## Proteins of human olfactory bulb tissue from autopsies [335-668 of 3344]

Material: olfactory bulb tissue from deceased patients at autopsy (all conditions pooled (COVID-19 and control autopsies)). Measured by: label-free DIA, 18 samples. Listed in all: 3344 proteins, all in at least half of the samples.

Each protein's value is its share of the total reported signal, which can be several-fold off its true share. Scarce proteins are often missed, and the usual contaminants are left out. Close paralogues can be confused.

gene	accession	protein	amount (ppm)
FTH1	P02794	Ferritin heavy chain	380
ACTR2	P61160	Actin-related protein 2	380
UBA1	P22314	Ubiquitin-like modifier-activating enzyme 1	380
HP1BP3	Q5SSJ5	Heterochromatin protein 1-binding protein 3	370
ANK2	Q01484	Ankyrin-2	370
RPL4	P36578	Large ribosomal subunit protein uL4	370
BCAP31	P51572	B-cell receptor-associated protein 31	370
DLAT	P10515	Dihydrolipoyllysine-residue acetyltransferase component of pyruvate dehydrogenase complex, mitochondrial	370
EPHX1	P07099	Epoxide hydrolase 1	370
TPPP	O94811	Tubulin polymerization-promoting protein	360
ARPC2	O15144	Actin-related protein 2/3 complex subunit 2	360
RAB10	P61026	Ras-related protein Rab-10	360
ATP2B4	P23634	Plasma membrane calcium-transporting ATPase 4	360
ATP6V1E1	P36543	V-type proton ATPase subunit E 1	360
AHCY	P23526	Adenosylhomocysteinase	350
CD81	P60033	CD81 antigen	350
RAC3/RAC1	P60763	Ras-related C3 botulinum toxin substrate 3	350
GDA	Q9Y2T3	Guanine deaminase	350
TPM4	P67936	Tropomyosin alpha-4 chain	350
UQCRC2	P22695	Cytochrome b-c1 complex subunit 2, mitochondrial	350
HSPA9	P38646	Stress-70 protein, mitochondrial	350
ATP5PB	P24539	ATP synthase peripheral stalk subunit b, mitochondrial	350
ALDH5A1	P51649	Succinate-semialdehyde dehydrogenase, mitochondrial	350
NCAN	O14594	Neurocan core protein	350
MYH9	P35579	Myosin-9	350
NPEPPS	P55786	Puromycin-sensitive aminopeptidase	350
HSPB1	P04792	Heat shock protein beta-1	340
IGSF8	Q969P0	Immunoglobulin superfamily member 8	340
NQO1	P15559	NAD(P)H dehydrogenase [quinone] 1	340
ANXA1	P04083	Annexin A1	340
RPS3	P23396	Small ribosomal subunit protein uS3	340
DECR1	Q16698	2,4-dienoyl-CoA reductase [(3E)-enoyl-CoA-producing], mitochondrial	340
CAND1	Q86VP6	Cullin-associated NEDD8-dissociated protein 1	330
RPS4X	P62701	Small ribosomal subunit protein eS4, X isoform	330
LANCL1	O43813	Glutathione S-transferase LANCL1	330
GNAS	Q5JWF2	Guanine nucleotide-binding protein G(s) subunit alpha isoforms XLas	330
VPS35	Q96QK1	Vacuolar protein sorting-associated protein 35	330
PRDX3	P30048	Thioredoxin-dependent peroxide reductase, mitochondrial	330
CKMT1A	P12532	Creatine kinase U-type, mitochondrial	320
SLC3A2	P08195	Amino acid transporter heavy chain SLC3A2	320
ACOT13	Q9NPJ3	Acyl-coenzyme A thioesterase 13	320
FBXO2	Q9UK22	F-box only protein 2	320
FLNA	P21333	Filamin-A	320
ETFB	P38117	Electron transfer flavoprotein subunit beta	320
EPB41L1	Q9H4G0	Band 4.1-like protein 1	320
ATP5PO	P48047	ATP synthase peripheral stalk subunit OSCP, mitochondrial	320
LYNX1	P0DP58	Ly-6/neurotoxin-like protein 1	310
NIPSNAP1	Q9BPW8	Protein NipSnap homolog 1	310
APOD	P05090	Apolipoprotein D	310
GLO1	Q04760	Lactoylglutathione lyase	310
ECHS1	P30084	Enoyl-CoA hydratase, mitochondrial	310
ORM1	P02763	Alpha-1-acid glycoprotein 1	310
HNRNPA2B1	P22626	Heterogeneous nuclear ribonucleoproteins A2/B1	310
PRKACA/PRKACB	P17612	cAMP-dependent protein kinase catalytic subunit alpha	310
PSMA4	P25789	Proteasome subunit alpha type-4	310
NCKAP1	Q9Y2A7	Nck-associated protein 1	310
YME1L1	Q96TA2	ATP-dependent zinc metalloprotease YME1L1	310
RACK1	P63244	Small ribosomal subunit protein RACK1	310
ST13	P50502	Hsc70-interacting protein	300
TUBA8	Q9NY65	Tubulin alpha-8 chain	300
PIP4K2A	P48426	Phosphatidylinositol 5-phosphate 4-kinase type-2 alpha	300
DNM1	Q05193	Dynamin-1	300
HSPA12A	O43301	Heat shock 70 kDa protein 12A	300
MAPT	P10636	Microtubule-associated protein tau	300
OPCML	Q14982	Opioid-binding protein/cell adhesion molecule	300
OXCT1	P55809	Succinyl-CoA:3-ketoacid coenzyme A transferase 1, mitochondrial	300
ATP6V0A1	Q93050	V-type proton ATPase 116 kDa subunit a 1	290
GNAI3	P08754	Guanine nucleotide-binding protein G(i) subunit alpha-3	290
CAPS	Q13938	Calcyphosin	290
PAFAH1B1	P43034	Platelet-activating factor acetylhydrolase IB subunit beta	290
SDHA	P31040	Succinate dehydrogenase [ubiquinone] flavoprotein subunit, mitochondrial	290
CISD1	Q9NZ45	CDGSH iron-sulfur domain-containing protein 1	290
EIF4A1/EIF4A2	P60842	Eukaryotic initiation factor 4A-I	290
NIPSNAP2	O75323	Protein NipSnap homolog 2	290
PCBP3/PCBP1/PCBP2	P57721	Poly(rC)-binding protein 3	290
HAGH	Q16775	Hydroxyacylglutathione hydrolase, mitochondrial	290
RPS7	P62081	Small ribosomal subunit protein eS7	290
ARL6IP5	O75915	PRA1 family protein 3	290
PPP2CB/PPP2CA	P62714	Serine/threonine-protein phosphatase 2A catalytic subunit beta isoform	290
ACAA2	P42765	3-ketoacyl-CoA thiolase, mitochondrial	290
ARF4	P18085	ADP-ribosylation factor 4	290
RAB6B	Q9NRW1	Ras-related protein Rab-6B	290
EEF1G	P26641	Elongation factor 1-gamma	290
COL6A3	P12111	Collagen alpha-3(VI) chain	290
ECH1	Q13011	Delta(3,5)-Delta(2,4)-dienoyl-CoA isomerase, mitochondrial	290
CPNE3	O75131	Copine-3	290
TBCB	Q99426	Tubulin-folding cofactor B	280
NNT	Q13423	NAD(P) transhydrogenase, mitochondrial	280
PRPS2/PRPS1	P11908	Ribose-phosphate pyrophosphokinase 2	280
CLU	P10909	Clusterin	280
PHYHIPL	Q96FC7	Phytanoyl-CoA hydroxylase-interacting protein-like	280
PURA	Q00577	Transcriptional activator protein Pur-alpha	280
VPS29	Q9UBQ0	Vacuolar protein sorting-associated protein 29	280
RPL7A	P62424	Large ribosomal subunit protein eL8	280
SH3GL1/SH3GL2	Q99961	Endophilin-A2	280
CADM3	Q8N126	Cell adhesion molecule 3	280
RPS14	P62263	Small ribosomal subunit protein uS11	280
PRKAR2B	P31323	cAMP-dependent protein kinase type II-beta regulatory subunit	280
PSMA7	O14818	Proteasome subunit alpha type-7	280
ATL1	Q8WXF7	Atlastin-1	280
CAMK2G	Q13555	Calcium/calmodulin-dependent protein kinase type II subunit gamma	270
LMNB2	Q03252	Lamin-B2	270
SKP1	P63208	S-phase kinase-associated protein 1	270
SYN2	Q92777	Synapsin-2	270
NDUFV1	P49821	NADH dehydrogenase [ubiquinone] flavoprotein 1, mitochondrial	270
GDAP1	Q8TB36	Ganglioside-induced differentiation-associated protein 1	270
PDHB	P11177	Pyruvate dehydrogenase E1 component subunit beta, mitochondrial	270
ESD	P10768	S-formylglutathione hydrolase	270
APOE	P02649	Apolipoprotein E	270
AARS1	P49588	Alanine--tRNA ligase, cytoplasmic	270
RPL35	P42766	Large ribosomal subunit protein uL29	270
GANAB	Q14697	Neutral alpha-glucosidase AB	270
ARPC1A	Q92747	Actin-related protein 2/3 complex subunit 1A	270
FGB	P02675	Fibrinogen beta chain	270
EIF5A	P63241	Eukaryotic translation initiation factor 5A-1	260
FASN	P49327	Fatty acid synthase	260
MAP2	P11137	Microtubule-associated protein 2	260
ATP2A1/ATP2A2	O14983	Sarcoplasmic/endoplasmic reticulum calcium ATPase 1	260
RPS18	P62269	Small ribosomal subunit protein uS13	260
KRAS	P01116	GTPase KRas	260
AHCYL2	Q96HN2	Adenosylhomocysteinase 3	260
FARP1	Q9Y4F1	FERM, ARHGEF and pleckstrin domain-containing protein 1	260
PDHA1	P08559	Pyruvate dehydrogenase E1 component subunit alpha, somatic form, mitochondrial	260
SLC14A1	Q13336	Urea transporter 1	260
SV2B	Q7L1I2	Synaptic vesicle glycoprotein 2B	260
ATP6V1H	Q9UI12	V-type proton ATPase subunit H	260
CD44	P16070	CD44 antigen	260
RPS23	P62266	Small ribosomal subunit protein uS12	260
GSTP1	P09211	Glutathione S-transferase P	260
TMEM65	Q6PI78	Transmembrane protein 65	260
CCT3	P49368	T-complex protein 1 subunit gamma	250
GNG4	P50150	Guanine nucleotide-binding protein G(I)/G(S)/G(O) subunit gamma-4	250
CAPN2	P17655	Calpain-2 catalytic subunit	250
STX1A	Q16623	Syntaxin-1A	250
RPL35A	P18077	Large ribosomal subunit protein eL33	250
SLC25A4/SLC25A6	P12235	ADP/ATP translocase 1	250
SERPINB6	P35237	Serpin B6	250
RAB5A	P20339	Ras-related protein Rab-5A	250
RPL13A	P40429	Large ribosomal subunit protein uL13	250
RPS2	P15880	Small ribosomal subunit protein uS5	250
RPL10A	P62906	Large ribosomal subunit protein uL1	250
NARS1	O43776	Asparagine--tRNA ligase, cytoplasmic	250
ARF5	P84085	ADP-ribosylation factor 5	250
UGP2	Q16851	UTP--glucose-1-phosphate uridylyltransferase	250
NEGR1	Q7Z3B1	Neuronal growth regulator 1	250
GPR37L1	O60883	G-protein coupled receptor 37-like 1	250
PC	P11498	Pyruvate carboxylase, mitochondrial	240
RPL11	P62913	Large ribosomal subunit protein uL5	240
RPL28	P46779	Large ribosomal subunit protein eL28	240
RPL6	Q02878	Large ribosomal subunit protein eL6	240
AKR7A2	O43488	Aflatoxin B1 aldehyde reductase member 2	240
HNRNPA1	P09651	Heterogeneous nuclear ribonucleoprotein A1	240
OMG	P23515	Oligodendrocyte-myelin glycoprotein	240
TXN	P10599	Thioredoxin	240
CAP1	Q01518	Adenylyl cyclase-associated protein 1	240
GNG12	Q9UBI6	Guanine nucleotide-binding protein G(I)/G(S)/G(O) subunit gamma-12	240
TPPP3	Q9BW30	Tubulin polymerization-promoting protein family member 3	230
CAMK2D	Q13557	Calcium/calmodulin-dependent protein kinase type II subunit delta	230
ATP6AP1	Q15904	V-type proton ATPase subunit S1	230
MAPRE2	Q15555	Microtubule-associated protein RP/EB family member 2	230
MAP1A	P78559	Microtubule-associated protein 1A	230
TF	P02787	Serotransferrin	230
SEC14L2	O76054	SEC14-like protein 2	230
ARL8B	Q9NVJ2	ADP-ribosylation factor-like protein 8B	230
NCDN	Q9UBB6	Neurochondrin	230
GMFB	P60983	Glia maturation factor beta	230
SNCG	O76070	Gamma-synuclein	230
CAPN1	P07384	Calpain-1 catalytic subunit	230
PPP3CA	Q08209	Protein phosphatase 3 catalytic subunit alpha	230
RAB1B	Q9H0U4	Ras-related protein Rab-1B	230
GNAQ	P50148	Guanine nucleotide-binding protein G(q) subunit alpha	230
RDX	P35241	Radixin	230
VCL	P18206	Vinculin	220
RPL3	P39023	Large ribosomal subunit protein uL3	220
PRPSAP2	O60256	Phosphoribosyl pyrophosphate synthase-associated protein 2	220
ASS1	P00966	Argininosuccinate synthase	220
PACSIN1	Q9BY11	Protein kinase C and casein kinase substrate in neurons protein 1	220
NME2	P22392	Nucleoside diphosphate kinase B	220
REEP5	Q00765	Receptor expression-enhancing protein 5	220
SFXN1	Q9H9B4	Sideroflexin-1	220
ACTA2/ACTG2/ACTA1	P62736	Actin, aortic smooth muscle	220
DNAJA2	O60884	DnaJ homolog subfamily A member 2	220
AP2A1	O95782	AP-2 complex subunit alpha-1	220
IDH3A	P50213	Isocitrate dehydrogenase [NAD] subunit alpha, mitochondrial	220
SERPINB1	P30740	Leukocyte elastase inhibitor	220
COL6A1	P12109	Collagen alpha-1(VI) chain	220
TNC	P24821	Tenascin	220
HNRNPD	Q14103	Heterogeneous nuclear ribonucleoprotein D0	210
RPL29	P47914	Large ribosomal subunit protein eL29	210
CTNNB1	P35222	Catenin beta-1	210
VPS26A	O75436	Vacuolar protein sorting-associated protein 26A	210
NRCAM	Q92823	Neuronal cell adhesion molecule	210
DCLK1	O15075	Serine/threonine-protein kinase DCLK1	210
AHNAK	Q09666	Neuroblast differentiation-associated protein AHNAK	210
GLOD4	Q9HC38	Glyoxalase domain-containing protein 4	210
NDUFB11	Q9NX14	NADH dehydrogenase [ubiquinone] 1 beta subcomplex subunit 11, mitochondrial	210
RPL19	P84098	Large ribosomal subunit protein eL19	210
SLC2A3	P11169	Solute carrier family 2, facilitated glucose transporter member 3	210
NDUFS1	P28331	NADH-ubiquinone oxidoreductase 75 kDa subunit, mitochondrial	210
PFKFB2	O60825	6-phosphofructo-2-kinase/fructose-2,6-bisphosphatase 2	210
GSR	P00390	Glutathione reductase, mitochondrial	210
RPL31	P62899	Large ribosomal subunit protein eL31	210
BLVRB	P30043	Flavin reductase (NADPH)	210
RPL12	P30050	Large ribosomal subunit protein uL11	210
RPL18	Q07020	Large ribosomal subunit protein eL18	210
SIRT2	Q8IXJ6	NAD-dependent protein deacetylase sirtuin-2	210
SCCPDH	Q8NBX0	Saccharopine dehydrogenase-like oxidoreductase	210
FDPS	P14324	Farnesyl pyrophosphate synthase	210
SLC32A1	Q9H598	Vesicular inhibitory amino acid transporter	200
FXYD6	Q9H0Q3	FXYD domain-containing ion transport regulator 6	200
H1-5	P16401	Histone H1.5	200
G6PD	P11413	Glucose-6-phosphate 1-dehydrogenase	200
AHSA1	O95433	Activator of 90 kDa heat shock protein ATPase homolog 1	200
ACAT1	P24752	Acetyl-CoA acetyltransferase, mitochondrial	200
HNRNPA3	P51991	Heterogeneous nuclear ribonucleoprotein A3	200
APMAP	Q9HDC9	Adipocyte plasma membrane-associated protein	200
RAB18	Q9NP72	Ras-related protein Rab-18	200
RPL13	P26373	Large ribosomal subunit protein eL13	200
ITGB1	P05556	Integrin beta-1	200
FLNC	Q14315	Filamin-C	200
RPL27	P61353	Large ribosomal subunit protein eL27	200
KCTD12	Q96CX2	BTB/POZ domain-containing protein KCTD12	200
CYFIP2	Q96F07	Cytoplasmic FMR1-interacting protein 2	200
ACADVL	P49748	Very long-chain specific acyl-CoA dehydrogenase, mitochondrial	200
CTNNA2	P26232	Catenin alpha-2	200
PREX1	Q8TCU6	Phosphatidylinositol 3,4,5-trisphosphate-dependent Rac exchanger 1 protein	200
RPL15	P61313	Large ribosomal subunit protein eL15	200
TCP1	P17987	T-complex protein 1 subunit alpha	200
SYT5/SYT1/SYT2	O00445	Synaptotagmin-5	200
PRNP	P04156	Major prion protein	200
MT-ATP6	P00846	ATP synthase F(0) complex subunit a	200
AUH	Q13825	Methylglutaconyl-CoA hydratase, mitochondrial	200
CNRIP1	Q96F85	CB1 cannabinoid receptor-interacting protein 1	200
CALM1/CALM2/CALM3	P0DP23	Calmodulin-1	200
RHOB	P62745	Rho-related GTP-binding protein RhoB	200
RPL27A	P46776	Large ribosomal subunit protein uL15	200
STMN1	P16949	Stathmin	200
TSN	Q15631	Translin	190
NDUFC2	O95298	NADH dehydrogenase [ubiquinone] 1 subunit C2	190
XRCC5	P13010	X-ray repair cross-complementing protein 5	190
COL6A2	P12110	Collagen alpha-2(VI) chain	190
LAP3	P28838	Cytosol aminopeptidase	190
CCT2	P78371	T-complex protein 1 subunit beta	190
AP2A2	O94973	AP-2 complex subunit alpha-2	190
A2M	P01023	Alpha-2-macroglobulin	190
KPNB1	Q14974	Importin subunit beta-1	190
RAB2A/RAB2B	P61019	Ras-related protein Rab-2A	190
ARRB1	P49407	Beta-arrestin-1	190
EIF4A2	Q14240	Eukaryotic initiation factor 4A-II	190
HSD17B10	Q99714	3-hydroxyacyl-CoA dehydrogenase type-2	190
RAB35	Q15286	Ras-related protein Rab-35	190
CACNA2D1	P54289	Voltage-dependent calcium channel subunit alpha-2/delta-1	190
RPS3A	P61247	Small ribosomal subunit protein eS1	190
GNAZ	P19086	Guanine nucleotide-binding protein G(z) subunit alpha	190
FKBP1A	P62942	Peptidyl-prolyl cis-trans isomerase FKBP1A	190
SRSF1	Q07955	Serine/arginine-rich splicing factor 1	190
PSMA6	P60900	Proteasome subunit alpha type-6	190
TGM2	P21980	Protein-glutamine gamma-glutamyltransferase 2	190
CAPG	P40121	Macrophage-capping protein	190
CMBL	Q96DG6	Carboxymethylenebutenolidase homolog	190
DPP6	P42658	A-type potassium channel modulatory protein DPP6	190
PSMB1	P20618	Proteasome subunit beta type-1	190
SOD2	P04179	Superoxide dismutase [Mn], mitochondrial	190
FUNDC2	Q9BWH2	FUN14 domain-containing protein 2	190
CCT6A	P40227	T-complex protein 1 subunit zeta	190
SRSF3	P84103	Serine/arginine-rich splicing factor 3	180
HACD3	Q9P035	Very-long-chain (3R)-3-hydroxyacyl-CoA dehydratase 3	180
HSPA4	P34932	Heat shock 70 kDa protein 4	180
CAMKV	Q8NCB2	CaM kinase-like vesicle-associated protein	180
TPM1	P09493	Tropomyosin alpha-1 chain	180
PTPN11	Q06124	Tyrosine-protein phosphatase non-receptor type 11	180
ENTPD2	Q9Y5L3	Ectonucleoside triphosphate diphosphohydrolase 2	180
HNRNPK	P61978	Heterogeneous nuclear ribonucleoprotein K	180
SLC25A1	P53007	Tricarboxylate transport protein, mitochondrial	180
MTCH2	Q9Y6C9	Mitochondrial carrier homolog 2	180
STAT3	P40763	Signal transducer and activator of transcription 3	180
TMT1A	Q9H8H3	Thiol S-methyltransferase TMT1A	180
CFL1	P23528	Cofilin-1	180
NDUFA9	Q16795	NADH dehydrogenase [ubiquinone] 1 alpha subcomplex subunit 9, mitochondrial	180
ALDH4A1	P30038	Delta-1-pyrroline-5-carboxylate dehydrogenase, mitochondrial	180
NAPA	P54920	Alpha-soluble NSF attachment protein	180
CALB2	P22676	Calretinin	180
RPL23A	P62750	Large ribosomal subunit protein uL23	180
CAT	P04040	Catalase	180
PAICS	P22234	Bifunctional phosphoribosylaminoimidazole carboxylase/phosphoribosylaminoimidazole succinocarboxamide synthetase	180
PTPA	Q15257	Serine/threonine-protein phosphatase 2A activator	180
CCT7	Q99832	T-complex protein 1 subunit eta	180
SEC22B	O75396	Vesicle-trafficking protein SEC22b	180
COMT	P21964	Catechol O-methyltransferase	180
NCAM2	O15394	Neural cell adhesion molecule 2	180
CORO1B	Q9BR76	Coronin-1B	180
SRSF2	Q01130	Serine/arginine-rich splicing factor 2	180
MX1	P20591	Interferon-induced GTP-binding protein Mx1	180
CRYAB	P02511	Alpha-crystallin B chain	180
COL4A1	P02462	Collagen alpha-1(IV) chain	180
RPL17	P18621	Large ribosomal subunit protein uL22	180
ALDH1L1	O75891	Cytosolic 10-formyltetrahydrofolate dehydrogenase	180
CDS2	O95674	Phosphatidate cytidylyltransferase 2	180
HINT1	P49773	Adenosine 5'-monophosphoramidase HINT1	180
RAP2B	P61225	Ras-related protein Rap-2b	170
PTGR1	Q14914	Prostaglandin reductase 1	170
FGA	P02671	Fibrinogen alpha chain	170
C3	P01024	Complement C3	170
RUVBL1	Q9Y265	RuvB-like 1	170
LAMP1	P11279	Lysosome-associated membrane glycoprotein 1	170
STAT1	P42224	Signal transducer and activator of transcription 1-alpha/beta	170
NT5E	P21589	5'-nucleotidase	170
SYNPR	Q8TBG9	Synaptoporin	170
STIP1	P31948	Stress-induced-phosphoprotein 1	170
HSD17B12	Q53GQ0	Very-long-chain 3-oxoacyl-CoA reductase	170
SFXN3	Q9BWM7	Sideroflexin-3	170
IDH3B	O43837	Isocitrate dehydrogenase [NAD] subunit beta, mitochondrial	170
ANP32A	P39687	Acidic leucine-rich nuclear phosphoprotein 32 family member A	170
CORO2B	Q9UQ03	Coronin-2B	170
ARPC5	O15511	Actin-related protein 2/3 complex subunit 5	170
CLIC4	Q9Y696	Chloride intracellular channel protein 4	170
NEFH	P12036	Neurofilament heavy polypeptide	170
RPL10	P27635	Large ribosomal subunit protein uL16	170
CRABP1	P29762	Cellular retinoic acid-binding protein 1	170
MGST3	O14880	Glutathione S-transferase 3, mitochondrial	170
SEPTIN5	Q99719	Septin-5	170
HNMT	P50135	Histamine N-methyltransferase	170
COX7B	P24311	Cytochrome c oxidase subunit 7B, mitochondrial	170
CNTNAP1	P78357	Contactin-associated protein 1	170
RBBP9	O75884	Serine hydrolase RBBP9	170
SEPTIN3	Q9UH03	Neuronal-specific septin-3	170
ALDH1A1	P00352	Aldehyde dehydrogenase 1A1	170
NUDT3	O95989	Diphosphoinositol polyphosphate phosphohydrolase 1	170
SNAP91	O60641	Clathrin coat assembly protein AP180	170
DARS1	P14868	Aspartate--tRNA ligase, cytoplasmic	170
CYBRD1	Q53TN4	Plasma membrane ascorbate-dependent reductase CYBRD1	170
ATIC	P31939	Bifunctional purine biosynthesis protein ATIC	170
MT-ND4	P03905	NADH-ubiquinone oxidoreductase chain 4	170
ADD2	P35612	Beta-adducin	170